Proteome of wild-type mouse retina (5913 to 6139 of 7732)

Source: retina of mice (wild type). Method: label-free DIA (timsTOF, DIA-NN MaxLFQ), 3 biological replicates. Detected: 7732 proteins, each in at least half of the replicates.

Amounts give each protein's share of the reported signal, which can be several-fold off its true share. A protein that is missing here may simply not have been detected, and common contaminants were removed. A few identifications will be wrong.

5913. Rpe, Ribulose-phosphate 3-epimerase  9.3 ppm
5914. Rnf169, E3 ubiquitin-protein ligase RNF169  9.3 ppm
5915. Lhfpl3, LHFPL tetraspan subfamily member 3 protein  9.3 ppm
5916. Spry3, Protein sprouty homolog 3  9.3 ppm
5917. Psd, PH and SEC7 domain-containing protein 1  9.3 ppm
5918. Mblac1, Metallo-beta-lactamase domain-containing protein 1  9.2 ppm
5919. Acy3, N-acyl-aromatic-L-amino acid amidohydrolase (carboxylate-forming)  9.2 ppm
5920. Ddx3x, ATP-dependent RNA helicase DDX3X  9.2 ppm
5921. Rnaseh2b, Ribonuclease H2 subunit B  9.2 ppm
5922. Gstm2, Glutathione S-transferase Mu 2  9.2 ppm
5923. Ppcs, Phosphopantothenate--cysteine ligase  9.2 ppm
5924. Adgrb2, Adhesion G protein-coupled receptor B2  9.2 ppm
5925. Crem, cAMP-responsive element modulator  9.2 ppm
5926. Tdrd3, Tudor domain-containing protein 3  9.2 ppm
5927. Ift46, Intraflagellar transport protein 46 homolog  9.2 ppm
5928. Smg9, Nonsense-mediated mRNA decay factor SMG9  9.2 ppm
5929. Pip4p2, Type 2 phosphatidylinositol 4,5-bisphosphate 4-phosphatase  9.2 ppm
5930. Rabl3, Rab-like protein 3  9.2 ppm
5931. Rrp8, Ribosomal RNA-processing protein 8  9.2 ppm
5932. Rbm28, RNA-binding protein 28  9.2 ppm
5933. Med22, Mediator of RNA polymerase II transcription subunit 22  9.2 ppm
5934. Ckmt2, Creatine kinase S-type, mitochondrial  9.2 ppm
5935. Nfat5, Nuclear factor of activated T-cells 5  9.2 ppm
5936. Rbm45, RNA-binding protein 45  9.2 ppm
5937. Pex16, Peroxisomal membrane protein PEX16  9.2 ppm
5938. Prickle2, Prickle-like protein 2  9.1 ppm
5939. Pias4, E3 SUMO-protein ligase PIAS4  9.1 ppm
5940. Clec16a, Protein CLEC16A  9.1 ppm
5941. Mark4, MAP/microtubule affinity-regulating kinase 4  9.1 ppm
5942. Foxred1, FAD-dependent oxidoreductase domain-containing protein 1  9.1 ppm
5943. Txndc16, Thioredoxin domain-containing protein 16  9.1 ppm
5944. Pex7, Peroxisomal targeting signal 2 receptor  9.1 ppm
5945. Adgra1, Adhesion G protein-coupled receptor A1  9.1 ppm
5946. Itga7, Integrin alpha-7  9.1 ppm
5947. Brap, BRCA1-associated protein  9.1 ppm
5948. Ptprj, Receptor-type tyrosine-protein phosphatase eta  9.1 ppm
5949. Tbc1d8, TBC1 domain family member 8  9.1 ppm
5950. Prr3, Proline-rich protein 3  9.1 ppm
5951. Sirt1, NAD-dependent protein deacetylase sirtuin-1  9.1 ppm
5952. Kmt2b, Histone-lysine N-methyltransferase 2B  9.1 ppm
5953. Stambp, STAM-binding protein  9.1 ppm
5954. Slc13a5, Na(+)/citrate cotransporter  9.1 ppm
5955. Zmynd11, Zinc finger MYND domain-containing protein 11  9.1 ppm
5956. Stard5, StAR-related lipid transfer protein 5  9 ppm
5957. Kcnip3, Calsenilin  9 ppm
5958. Tctn2, Tectonic-2  9 ppm
5959. Ino80c, INO80 complex subunit C  9 ppm
5960. Micall2, MICAL-like protein 2  9 ppm
5961. Fv1, Friend virus susceptibility protein 1  9 ppm
5962. S100a9, Protein S100-A9  9 ppm
5963. Znf687, Zinc finger protein 687  9 ppm
5964. Slc7a6os, Probable RNA polymerase II nuclear localization protein SLC7A6OS  9 ppm
5965. Trim24, Transcription intermediary factor 1-alpha  9 ppm
5966. Myl6b, Myosin light chain 6B  9 ppm
5967. Plcl1, Inactive phospholipase C-like protein 1  9 ppm
5968. Atxn3, Ataxin-3  9 ppm
5969. Slc43a2, Large neutral amino acids transporter small subunit 4  9 ppm
5970. C9orf72, Guanine nucleotide exchange factor C9orf72 homolog  9 ppm
5971. Bloc1s3, Biogenesis of lysosome-related organelles complex 1 subunit 3  9 ppm
5972. Kdm5c, Lysine-specific demethylase 5C  8.9 ppm
5973. Fibp, Acidic fibroblast growth factor intracellular-binding protein  8.9 ppm
5974. Mrpl19, Large ribosomal subunit protein bL19m  8.9 ppm
5975. Col6a1, Collagen alpha-1(VI) chain  8.9 ppm
5976. Map4k4, Mitogen-activated protein kinase kinase kinase kinase 4  8.9 ppm
5977. Plg, Plasminogen  8.9 ppm
5978. Xrcc4, DNA repair protein XRCC4  8.9 ppm
5979. Med19, Mediator of RNA polymerase II transcription subunit 19  8.9 ppm
5980. Snx10, Sorting nexin-10  8.9 ppm
5981. Ube2e2, Ubiquitin-conjugating enzyme E2 E2  8.9 ppm
5982. Gcfc2, Intron Large complex component GCFC2  8.9 ppm
5983. Mre11, Double-strand break repair protein MRE11  8.9 ppm
5984. Nr1d1, Nuclear receptor subfamily 1 group D member 1  8.9 ppm
5985. Spast, Spastin  8.9 ppm
5986. Lig1, DNA ligase 1  8.9 ppm
5987. Sowahc, Ankyrin repeat domain-containing protein SOWAHC  8.9 ppm
5988. Cacng5, Voltage-dependent calcium channel gamma-5 subunit  8.9 ppm
5989. Lrrc8b, Volume-regulated anion channel subunit LRRC8B  8.9 ppm
5990. Med17, Mediator of RNA polymerase II transcription subunit 17  8.9 ppm
5991. Anapc7, Anaphase-promoting complex subunit 7  8.8 ppm
5992. Phf21a, PHD finger protein 21A  8.8 ppm
5993. Nudt17, m7GpppN-mRNA hydrolase NUDT17  8.8 ppm
5994. Dnaaf5, Dynein axonemal assembly factor 5  8.8 ppm
5995. Gsdme, Gasdermin-E  8.8 ppm
5996. R3hcc1, R3H and coiled-coil domain-containing protein 1  8.8 ppm
5997. Snrk, SNF-related serine/threonine-protein kinase  8.8 ppm
5998. Exoc6b, Exocyst complex component 6B  8.8 ppm
5999. Tfpt, TCF3 fusion partner homolog  8.8 ppm
6000. Pdrg1, p53 and DNA damage-regulated protein 1  8.8 ppm
6001. Adipoq, Adiponectin  8.8 ppm
6002. Olfm3, Noelin-3  8.8 ppm
6003. Sash1, SAM and SH3 domain-containing protein 1  8.8 ppm
6004. Rap2b, Ras-related protein Rap-2b  8.8 ppm
6005. Plpp6, Polyisoprenoid diphosphate/phosphate phosphohydrolase PLPP6  8.8 ppm
6006. Slc7a2, Cationic amino acid transporter 2  8.8 ppm
6007. Q8R3Y5, Uncharacterized protein C19orf47 homolog  8.8 ppm
6008. Scn2b, Sodium channel regulatory subunit beta-2  8.8 ppm
6009. Ankrd13d, Ankyrin repeat domain-containing protein 13D  8.8 ppm
6010. Jund, Transcription factor JunD  8.8 ppm
6011. Rad50, DNA repair protein RAD50  8.8 ppm
6012. Vps13a, Intermembrane lipid transfer protein VPS13A  8.8 ppm
6013. Ddhd2, Triacylglycerol hydrolase DDHD2  8.8 ppm
6014. Rnf121, E3 ubiquitin ligase Rnf121  8.8 ppm
6015. Bysl, Bystin  8.8 ppm
6016. Rgs11, Regulator of G-protein signaling 11  8.8 ppm
6017. Setd1a, Histone-lysine N-methyltransferase SETD1A  8.8 ppm
6018. Ldah, Lipid droplet-associated hydrolase  8.7 ppm
6019. S100a11, Protein S100-A11  8.7 ppm
6020. Mterf2, Transcription termination factor 2, mitochondrial  8.7 ppm
6021. Usp25, Ubiquitin carboxyl-terminal hydrolase 25  8.7 ppm
6022. Nkap, NF-kappa-B-activating protein  8.7 ppm
6023. Osbpl5, Oxysterol-binding protein-related protein 5  8.7 ppm
6024. Nsd1, Histone-lysine N-methyltransferase, H3 lysine-36 specific  8.7 ppm
6025. Chga, Chromogranin-A  8.7 ppm
6026. Osbpl3, Oxysterol-binding protein-related protein 3  8.7 ppm
6027. Cep76, Centrosomal protein of 76 kDa  8.7 ppm
6028. Sharpin, Sharpin  8.7 ppm
6029. Npm3, Nucleoplasmin-3  8.7 ppm
6030. Plxnc1, Plexin-C1  8.7 ppm
6031. Tef, Thyrotroph embryonic factor  8.7 ppm
6032. Kbtbd4, Kelch repeat and BTB domain-containing protein 4  8.7 ppm
6033. Tbck, TBC domain-containing protein kinase-like protein  8.7 ppm
6034. Celf6, CUGBP Elav-like family member 6  8.7 ppm
6035. Mrtfb, Myocardin-related transcription factor B  8.7 ppm
6036. Shroom3, Protein Shroom3  8.7 ppm
6037. Clcn7, H(+)/Cl(-) exchange transporter 7  8.7 ppm
6038. Fyn, Tyrosine-protein kinase Fyn  8.7 ppm
6039. Mak, Serine/threonine-protein kinase MAK  8.7 ppm
6040. Tnip1, TNFAIP3-interacting protein 1  8.7 ppm
6041. Dohh, Deoxyhypusine hydroxylase  8.7 ppm
6042. Grwd1, Glutamate-rich WD repeat-containing protein 1  8.7 ppm
6043. Setd1b, Histone-lysine N-methyltransferase SETD1B  8.7 ppm
6044. Plxna4, Plexin-A4  8.7 ppm
6045. Prdm10, PR domain zinc finger protein 10  8.7 ppm
6046. Plekhb2, Pleckstrin homology domain-containing family B member 2  8.7 ppm, seen in 2 of 3
6047. Decr2, Peroxisomal 2,4-dienoyl-CoA reductase [(3E)-enoyl-CoA-producing]  8.7 ppm
6048. Nup42, Nucleoporin NUP42  8.7 ppm
6049. Blzf1, Golgin-45  8.6 ppm
6050. Ubxn2a, UBX domain-containing protein 2A  8.6 ppm
6051. Dpcd, Protein DPCD  8.6 ppm
6052. Dgkd, Diacylglycerol kinase delta  8.6 ppm
6053. Arl4d, ADP-ribosylation factor-like protein 4D  8.6 ppm
6054. Pik3ip1, Phosphoinositide-3-kinase-interacting protein 1  8.6 ppm
6055. Gng13, Guanine nucleotide-binding protein G(I)/G(S)/G(O) subunit gamma-13  8.6 ppm
6056. Slc24a2, Sodium/potassium/calcium exchanger 2  8.6 ppm
6057. Ubxn2b, UBX domain-containing protein 2B  8.6 ppm
6058. Dnajc16, DnaJ homolog subfamily C member 16  8.6 ppm
6059. Tapbpl, Tapasin-related protein  8.6 ppm
6060. Eif1ad, Probable RNA-binding protein EIF1AD  8.6 ppm
6061. Pias3, E3 SUMO-protein ligase PIAS3  8.6 ppm
6062. Clock, Circadian locomoter output cycles protein kaput  8.6 ppm
6063. Chac2, Putative glutathione-specific gamma-glutamylcyclotransferase 2  8.6 ppm
6064. Cog1, Conserved oligomeric Golgi complex subunit 1  8.6 ppm
6065. Fdft1, Squalene synthase  8.6 ppm
6066. Ccdc28b, Coiled-coil domain-containing protein 28B  8.6 ppm
6067. Ptpn12, Tyrosine-protein phosphatase non-receptor type 12  8.6 ppm
6068. Nol12, Nucleolar protein 12  8.6 ppm
6069. Elmod1, ELMO domain-containing protein 1  8.6 ppm
6070. Ifitm3, Interferon-induced transmembrane protein 3  8.6 ppm
6071. Polr1d, DNA-directed RNA polymerases I and III subunit RPAC2  8.6 ppm
6072. Aplp1, Amyloid beta precursor like protein 1  8.6 ppm
6073. Nvl, Nuclear valosin-containing protein-like  8.5 ppm
6074. Pigu, GPI-anchor transamidase component PIGU  8.5 ppm
6075. Slc30a5, Proton-coupled zinc antiporter SLC30A5  8.5 ppm
6076. Mier2, Mesoderm induction early response protein 2  8.5 ppm
6077. Dtnbp1, Dysbindin  8.5 ppm
6078. Cox16, Cytochrome c oxidase assembly protein COX16 homolog, mitochondrial  8.5 ppm
6079. Crebzf, CREB/ATF bZIP transcription factor  8.5 ppm
6080. Znf330, Zinc finger protein 330  8.5 ppm
6081. Fbxo7, F-box only protein 7  8.5 ppm
6082. Pwp2, Periodic tryptophan protein 2 homolog  8.5 ppm
6083. Mapk8ip2, C-Jun-amino-terminal kinase-interacting protein 2  8.5 ppm
6084. Col14a1, Collagen alpha-1(XIV) chain  8.5 ppm
6085. Ddx27, Probable ATP-dependent RNA helicase DDX27  8.5 ppm
6086. Miga2, Mitoguardin 2  8.5 ppm
6087. Gnpat, Dihydroxyacetone phosphate acyltransferase  8.5 ppm
6088. Atp11a, Phospholipid-transporting ATPase IH  8.5 ppm
6089. Fbxl19, F-box/LRR-repeat protein 19  8.5 ppm
6090. Znf580, Zinc finger protein 580  8.5 ppm
6091. Phactr1, Phosphatase and actin regulator 1  8.5 ppm
6092. Rcan2, Calcipressin-2  8.5 ppm
6093. Rora, Nuclear receptor ROR-alpha  8.5 ppm
6094. Phlpp1, PH domain leucine-rich repeat-containing protein phosphatase 1  8.5 ppm
6095. Trhde, Thyrotropin-releasing hormone-degrading ectoenzyme  8.5 ppm
6096. Ube2j2, Ubiquitin-conjugating enzyme E2 J2  8.4 ppm
6097. Dennd1a, DENN domain-containing protein 1A  8.4 ppm
6098. Pdcd7, Programmed cell death protein 7  8.4 ppm
6099. Mks1, Tectonic-like complex member MKS1  8.4 ppm
6100. Slc12a7, Solute carrier family 12 member 7  8.4 ppm
6101. Exd2, Exonuclease 3'-5' domain-containing protein 2  8.4 ppm
6102. Fbxl17, F-box/LRR-repeat protein 17  8.4 ppm
6103. Setdb1, Histone-lysine N-methyltransferase SETDB1  8.4 ppm
6104. Slc15a2, Solute carrier family 15 member 2  8.4 ppm
6105. Rgl3, Ral guanine nucleotide dissociation stimulator-like 3  8.4 ppm
6106. Klhl22, Kelch-like protein 22  8.4 ppm
6107. Ints4, Integrator complex subunit 4  8.4 ppm
6108. Nme7, Nucleoside diphosphate kinase homolog 7  8.4 ppm
6109. Mrs2, Magnesium transporter MRS2 homolog, mitochondrial  8.4 ppm
6110. Traf7, E3 ubiquitin-protein ligase TRAF7  8.4 ppm
6111. Degs1, Sphingolipid delta(4)-desaturase DES1  8.3 ppm
6112. Rbl2, Retinoblastoma-like protein 2  8.3 ppm
6113. Unc45a, Protein unc-45 homolog A  8.3 ppm
6114. Cbfa2t2, Protein CBFA2T2  8.3 ppm
6115. Kcmf1, E3 ubiquitin-protein ligase KCMF1  8.3 ppm
6116. Tenm2, Teneurin-2  8.3 ppm
6117. Lrrc8d, Volume-regulated anion channel subunit LRRC8D  8.3 ppm
6118. Cbx4, E3 SUMO-protein ligase CBX4  8.3 ppm
6119. Tor2a, Torsin-2A  8.3 ppm
6120. Dcp1a, mRNA-decapping enzyme 1A  8.3 ppm
6121. Znrd2, Protein ZNRD2  8.3 ppm
6122. Trmt10c, tRNA methyltransferase 10 homolog C  8.3 ppm
6123. Znf507, Zinc finger protein 507  8.3 ppm
6124. Etnk1, Ethanolamine kinase 1  8.3 ppm
6125. Syngap1, Ras/Rap GTPase-activating protein SynGAP  8.3 ppm
6126. Deaf1, Deformed epidermal autoregulatory factor 1 homolog  8.3 ppm
6127. Kdm6a, Lysine-specific demethylase 6A  8.3 ppm
6128. Thbs4, Thrombospondin-4  8.3 ppm
6129. Rb1cc1, RB1-inducible coiled-coil protein 1  8.3 ppm
6130. Prrt4, Proline-rich transmembrane protein 4  8.3 ppm
6131. Uaca, Uveal autoantigen with coiled-coil domains and ankyrin repeats  8.3 ppm
6132. Cmtm5, CKLF-like MARVEL transmembrane domain-containing protein 5  8.3 ppm
6133. Ift52, Intraflagellar transport protein 52 homolog  8.3 ppm
6134. Fbxo3, F-box only protein 3  8.3 ppm
6135. Dnttip1, Deoxynucleotidyltransferase terminal-interacting protein 1  8.2 ppm
6136. Snx24, Sorting nexin-24  8.2 ppm
6137. Lama2, Laminin subunit alpha-2  8.2 ppm
6138. Serpinf2, Alpha-2-antiplasmin  8.2 ppm
6139. Abhd4, (Lyso)-N-acylphosphatidylethanolamine lipase  8.2 ppm